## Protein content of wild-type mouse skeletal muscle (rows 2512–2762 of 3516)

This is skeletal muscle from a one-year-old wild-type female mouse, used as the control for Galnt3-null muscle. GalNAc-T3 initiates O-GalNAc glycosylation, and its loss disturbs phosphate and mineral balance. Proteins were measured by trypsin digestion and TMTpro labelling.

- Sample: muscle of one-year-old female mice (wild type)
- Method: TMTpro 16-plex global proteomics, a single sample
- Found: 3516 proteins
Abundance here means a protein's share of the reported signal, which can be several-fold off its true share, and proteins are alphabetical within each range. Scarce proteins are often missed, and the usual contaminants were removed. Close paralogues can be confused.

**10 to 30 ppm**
- Agps (Alkyldihydroxyacetonephosphate synthase, peroxisomal)
- Bcar1 (Breast cancer anti-estrogen resistance protein 1)
- Ca12 (Carbonic anhydrase 12)
- Ca5a (Carbonic anhydrase 5A, mitochondrial)
- Cacna1e (Voltage-dependent R-type calcium channel subunit alpha-1E)
- Capn5 (Calpain-5)
- Ccs (Copper chaperone for superoxide dismutase)
- Cdc42ep4 (Cdc42 effector protein 4)
- Cdkn1b (Cyclin-dependent kinase inhibitor 1B)
- Cela2a (Chymotrypsin-like elastase family member 2A)
- Chmp1a (Charged multivesicular body protein 1a)
- Chmp7 (Charged multivesicular body protein 7)
- Colgalt1 (Procollagen galactosyltransferase 1)
- Copz1 (Coatomer subunit zeta-1)
- Cpm (Carboxypeptidase M)
- Cpped1 (Serine/threonine-protein phosphatase CPPED1)
- Crbn (Protein cereblon)
- Ctu2 (Cytoplasmic tRNA 2-thiolation protein 2)
- Dapk2 (Death-associated protein kinase 2)
- Diaph2 (Protein diaphanous homolog 2)
- Dpp7 (Dipeptidyl peptidase 2)
- Ecm1 (Extracellular matrix protein 1)
- Elac2 (Zinc phosphodiesterase ELAC protein 2)
- Emc3 (ER membrane protein complex subunit 3)
- Enpp1 (Ectonucleotide pyrophosphatase/phosphodiesterase family member 1)
- Exoc6b (Exocyst complex component 6B)
- Fsd2 (Fibronectin type III and SPRY domain-containing protein 2)
- Gnpat (Dihydroxyacetone phosphate acyltransferase)
- Gstm4 (Glutathione S-transferase Mu 4)
- Gtf2a1 (Transcription initiation factor IIA subunit 1)
- Gvin1 (Interferon-induced very large GTPase 1)
- Hacd3 (Very-long-chain (3R)-3-hydroxyacyl-CoA dehydratase 3)
- Haghl (Hydroxyacylglutathione hydrolase-like protein)
- Hbs1l (HBS1-like protein)
- Icam2 (Intercellular adhesion molecule 2)
- Jpt1 (Jupiter microtubule associated homolog 1)
- Klc4 (Kinesin light chain 4)
- Mboat7 (Membrane-bound acylglycerophosphatidylinositol O-acyltransferase MBOAT7)
- Mocs2 (Molybdopterin synthase sulfur carrier subunit)
- Mrps35 (Small ribosomal subunit protein mS35)
- N4bp1 (NEDD4-binding protein 1)
- Nif3l1 (NIF3-like protein 1)
- Nt5dc3 (5'-nucleotidase domain-containing protein 3)
- Nudcd2 (NudC domain-containing protein 2)
- Nudt16l1 (Tudor-interacting repair regulator protein)
- Plxnb1 (Plexin-B1)
- Polr2l (DNA-directed RNA polymerases I, II, and III subunit RPABC5)
- Ppp6r1 (Serine/threonine-protein phosphatase 6 regulatory subunit 1)
- Prorsd1 (Prolyl-tRNA synthetase associated domain-containing protein 1)
- Prp4k (Serine/threonine-protein kinase PRP4 homolog)
- Rabep1 (Rab GTPase-binding effector protein 1)
- Rcn1 (Reticulocalbin-1)
- Rprd1b (Regulation of nuclear pre-mRNA domain-containing protein 1B)
- Sec23b (Protein transport protein Sec23B)
- Sema4d (Semaphorin-4D)
- Serac1 (Protein SERAC1)
- Slc12a6 (Solute carrier family 12 member 6)
- Slc25a51 (Mitochondrial nicotinamide adenine dinucleotide transporter SLC25A51)
- Smarca2 (SWI/SNF-related matrix-associated actin-dependent regulator of chromatin subfamily A member 2)
- Snw1 (SNW domain-containing protein 1)
- Src (Proto-oncogene tyrosine-protein kinase Src)
- Syt12 (Synaptotagmin-12)
- Taok1 (Serine/threonine-protein kinase TAO1)
- Tbc1d4 (TBC1 domain family member 4)
- Thoc3 (THO complex subunit 3)
- Timm29 (Mitochondrial import inner membrane translocase subunit Tim29)
- Tiprl (TIP41-like protein)
- Tp53rkb (EKC/KEOPS complex subunit Tp53rkb)
- Trnt1 (CCA tRNA nucleotidyltransferase 1, mitochondrial)
- Ube2z (Ubiquitin-conjugating enzyme E2 Z)

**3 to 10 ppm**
- Aaas (Aladin)
- Aars2 (Alanine--tRNA ligase, mitochondrial)
- Abca8b (ABC-type organic anion transporter ABCA8B)
- Abhd16a (Phosphatidylserine lipase ABHD16A)
- Acsl3 (Fatty acid CoA ligase Acsl3)
- Agpat1 (1-acyl-sn-glycerol-3-phosphate acyltransferase alpha)
- Akap1 (A-kinase anchor protein 1, mitochondrial)
- Akap7 (A-kinase anchor protein 7 isoform gamma)
- Akap8 (A-kinase anchor protein 8)
- Akr1b8 (Aldose reductase-related protein 2)
- Aldh1l2 (Mitochondrial 10-formyltetrahydrofolate dehydrogenase)
- Aldh3a1 (Aldehyde dehydrogenase, dimeric NADP-preferring)
- Arhgap18 (Rho GTPase-activating protein 18)
- Arih1 (E3 ubiquitin-protein ligase ARIH1)
- Arl6 (ADP-ribosylation factor-like protein 6)
- Armc6 (Armadillo repeat-containing protein 6)
- Atcay (Caytaxin)
- Atg5 (Autophagy protein 5)
- Avl9 (Late secretory pathway protein AVL9 homolog)
- Bche (Cholinesterase)
- Brd4 (Bromodomain-containing protein 4)
- Btf3l4 (Transcription factor BTF3 homolog 4)
- Cacna1a (Voltage-dependent P/Q-type calcium channel subunit alpha-1A)
- Cacna2d3 (Voltage-dependent calcium channel subunit alpha-2/delta-3)
- Ccdc25 (Coiled-coil domain-containing protein 25)
- Ccdc47 (PAT complex subunit CCDC47)
- Ccdc6 (Coiled-coil domain-containing protein 6)
- Ccdc8 (Coiled-coil domain-containing protein 8 homolog)
- Cd200 (OX-2 membrane glycoprotein)
- Cd93 (Complement component C1q receptor)
- Cdc73 (Parafibromin)
- Cert1 (Ceramide transfer protein)
- Clec16a (Protein CLEC16A)
- Clmn (Calmin)
- Clpb (Mitochondrial disaggregase)
- Cnnm3 (Metal transporter CNNM3)
- Csnk2a2 (Casein kinase II subunit alpha')
- Cspg4 (Chondroitin sulfate proteoglycan 4)
- Cstf1 (Cleavage stimulation factor subunit 1)
- Cuta (Protein CutA)
- Cyb5d2 (Neuferricin)
- Dennd3 (DENN domain-containing protein 3)
- Deptor (DEP domain-containing mTOR-interacting protein)
- Dmxl1 (DmX-like protein 1)
- Edc4 (Enhancer of mRNA-decapping protein 4)
- Eef1e1 (Eukaryotic translation elongation factor 1 epsilon-1)
- Efl1 (Elongation factor-like GTPase 1)
- Efr3b (Protein EFR3 homolog B)
- Elmo2 (Engulfment and cell motility protein 2)
- Elp1 (Elongator complex protein 1)
- Eml4 (Echinoderm microtubule-associated protein-like 4)
- Engase (Cytosolic endo-beta-N-acetylglucosaminidase)
- Ermp1 (Endoplasmic reticulum metallopeptidase 1)
- Exoc7 (Exocyst complex component 7)
- Exosc3 (Exosome complex component RRP40)
- Fbxo22 (F-box only protein 22)
- Fkbp15 (FK506-binding protein 15)
- Fmnl2 (Formin-like protein 2)
- Fmr1 (Fragile X messenger ribonucleoprotein 1)
- Gabbr1 (Gamma-aminobutyric acid type B receptor subunit 1)
- Gak (Cyclin-G-associated kinase)
- Gbp3 (Guanylate-binding protein 3)
- Gnb4 (Guanine nucleotide-binding protein subunit beta-4)
- Gne (Bifunctional UDP-N-acetylglucosamine 2-epimerase/N-acetylmannosamine kinase)
- Golga3 (Golgin subfamily A member 3)
- Gosr2 (Golgi SNAP receptor complex member 2)
- Gpsm1 (G-protein-signaling modulator 1)
- Grcc10 (Protein C10)
- Gsdmd (Gasdermin-D)
- Gtf2f2 (General transcription factor IIF subunit 2)
- Hars2 (Histidine--tRNA ligase, mitochondrial)
- Hck (Tyrosine-protein kinase HCK)
- Itfg1 (T-cell immunomodulatory protein)
- Itgb4 (Integrin beta-4)
- Lamtor1 (Ragulator complex protein LAMTOR1)
- Lclat1 (Lysocardiolipin acyltransferase 1)
- Ldlrap1 (Low density lipoprotein receptor adapter protein 1)
- Lgals3bp (Galectin-3-binding protein)
- Lgals7 (Galectin-7)
- Lims2 (LIM and senescent cell antigen-like-containing domain protein 2)
- Lsm2 (U6 snRNA-associated Sm-like protein LSm2)
- Lsm6 (U6 snRNA-associated Sm-like protein LSm6)
- Lsm8 (U6 snRNA-associated Sm-like protein LSm8)
- Ltbp1 (Latent-transforming growth factor beta-binding protein 1)
- Manba (Beta-mannosidase)
- Mbd3 (Methyl-CpG-binding domain protein 3)
- Mettl3 (N(6)-adenosine-methyltransferase catalytic subunit METTL3)
- Mrpl19 (Large ribosomal subunit protein bL19m)
- Mrpl28 (Large ribosomal subunit protein bL28m)
- Mrpl53 (Large ribosomal subunit protein mL53)
- Mrpl58 (Large ribosomal subunit protein mL62)
- Mrps2 (Small ribosomal subunit protein uS2m)
- Mrps5 (Small ribosomal subunit protein uS5m)
- Mrrf (Ribosome-recycling factor, mitochondrial)
- Msh2 (DNA mismatch repair protein Msh2)
- Msh6 (DNA mismatch repair protein Msh6)
- Mtif2 (Translation initiation factor IF-2, mitochondrial)
- Myadm (Myeloid-associated differentiation marker)
- Myo1e (Unconventional myosin-Ie)
- Myo7b (Unconventional myosin-VIIb)
- Nae1 (NEDD8-activating enzyme E1 regulatory subunit)
- Nars2 (Asparaginyl-tRNA synthetase)
- Nenf (Neudesin)
- Nova1 (RNA-binding protein Nova-1)
- Numb (Protein numb homolog)
- Osgep (tRNA N6-adenosine threonylcarbamoyltransferase)
- Pabpn1 (Polyadenylate-binding protein 2)
- Pald1 (Paladin)
- Pcnt (Pericentrin)
- Pik3r1 (Phosphatidylinositol 3-kinase regulatory subunit alpha)
- Pitpnc1 (Cytoplasmic phosphatidylinositol transfer protein 1)
- Plcl1 (Inactive phospholipase C-like protein 1)
- Pm20d1 (N-fatty-acyl-amino acid synthase/hydrolase PM20D1)
- Pmm1 (Phosphomannomutase 1)
- Pnpla6 (Patatin-like phospholipase domain-containing protein 6)
- Polr2e (DNA-directed RNA polymerases I, II, and III subunit RPABC1)
- Ppp4r1 (Serine/threonine-protein phosphatase 4 regulatory subunit 1)
- Prex1 (Phosphatidylinositol 3,4,5-trisphosphate-dependent Rac exchanger 1 protein)
- Prkab1 (5'-AMP-activated protein kinase subunit beta-1)
- Prpf6 (Pre-mRNA-processing factor 6)
- Pym1 (Partner of Y14 and mago)
- Rab27b (Ras-related protein Rab-27B)
- Rab9a (Ras-related protein Rab-9A)
- Rad21 (Double-strand-break repair protein rad21 homolog)
- Rbm10 (RNA-binding protein 10)
- Reps1 (RalBP1-associated Eps domain-containing protein 1)
- Retreg2 (Reticulophagy regulator 2)
- Rhoc (Rho-related GTP-binding protein RhoC)
- Ripor1 (Rho family-interacting cell polarization regulator 1)
- Rraga (Ras-related GTP-binding protein A)
- Sap18 (Histone deacetylase complex subunit SAP18)
- Sart3 (Spliceosome associated factor 3, U4/U6 recycling protein)
- Scai (Protein SCAI)
- Scfd2 (Sec1 family domain-containing protein 2)
- Sec11a (Signal peptidase complex catalytic subunit SEC11A)
- Sec16a (Protein transport protein Sec16A)
- Sec24a (Protein transport protein Sec24A)
- Sel1l (Protein sel-1 homolog 1)
- Serpina3n (Serine protease inhibitor A3N)
- Sgk2 (Serine/threonine-protein kinase Sgk2)
- Sgpl1 (Sphingosine-1-phosphate lyase 1)
- Sh2d4a (SH2 domain-containing protein 4A)
- Skap2 (Src kinase-associated phosphoprotein 2)
- Slc35b2 (Adenosine 3'-phospho 5'-phosphosulfate transporter 1)
- Slc43a1 (Large neutral amino acids transporter small subunit 3)
- Smarca5 (SWI/SNF-related matrix-associated actin-dependent regulator of chromatin subfamily A member 5)
- Sppl2a (Signal peptide peptidase-like 2A)
- Stat6 (Signal transducer and transcription activator 6)
- Stx6 (Syntaxin-6)
- Supt16h (FACT complex subunit SPT16)
- Svop (Synaptic vesicle 2-related protein)
- Tacc2 (Transforming acidic coiled-coil-containing protein 2)
- Tap1 (Antigen peptide transporter 1)
- Tars2 (Threonine--tRNA ligase, mitochondrial)
- Tatdn1 (Deoxyribonuclease TATDN1)
- Tbc1d22a (TBC1 domain family member 22A)
- Tbl2 (Transducin beta-like protein 2)
- Tex264 (Testis-expressed protein 264 homolog)
- Timmdc1 (Complex I assembly factor TIMMDC1, mitochondrial)
- Tmco1 (Calcium load-activated calcium channel)
- Tmem126b (Complex I assembly factor TMEM126B, mitochondrial)
- Tmem135 (Transmembrane protein 135)
- Tmem38b (Trimeric intracellular cation channel type B)
- Tmem87a (Transmembrane protein 87A)
- Tmlhe (Trimethyllysine dioxygenase, mitochondrial)
- Tnik (Traf2 and NCK-interacting protein kinase)
- Ube3c (Ubiquitin-protein ligase E3C)
- Ubl4a (Ubiquitin-like protein 4A)
- Ufsp2 (Ufm1-specific protease 2)
- Uqcc2 (Ubiquinol-cytochrome c reductase complex assembly factor 2)
- Urod (Uroporphyrinogen decarboxylase)
- Vps16 (Vacuolar protein sorting-associated protein 16 homolog)
- Vps33a (Vacuolar protein sorting-associated protein 33A)
- Vps39 (Vam6/Vps39-like protein)
- Wdr82 (WD repeat-containing protein 82)
- Wnk1 (Serine/threonine-protein kinase WNK1)
- Xpnpep3 (Xaa-Pro aminopeptidase 3)
- Xrcc5 (X-ray repair cross-complementing protein 5)
- Xrcc6 (X-ray repair cross-complementing protein 6)
- Xrn1 (5'-3' exoribonuclease 1)
- Zpr1 (Zinc finger protein ZPR1)